Title: GCKR Glucokinase regulator in Sus scrofa

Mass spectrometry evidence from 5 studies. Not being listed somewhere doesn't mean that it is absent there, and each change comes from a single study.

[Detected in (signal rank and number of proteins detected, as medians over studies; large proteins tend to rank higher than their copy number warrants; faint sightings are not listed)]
liver | #460 of 3700 (2 studies, 340 to 570)
kidney | #2200 of 3300 (1 study)

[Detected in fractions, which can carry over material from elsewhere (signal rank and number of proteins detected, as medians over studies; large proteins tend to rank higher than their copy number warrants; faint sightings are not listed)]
liver, cytosol | #270 of 1300 (1 study)
liver, microsomes | #350 of 1600 (1 study)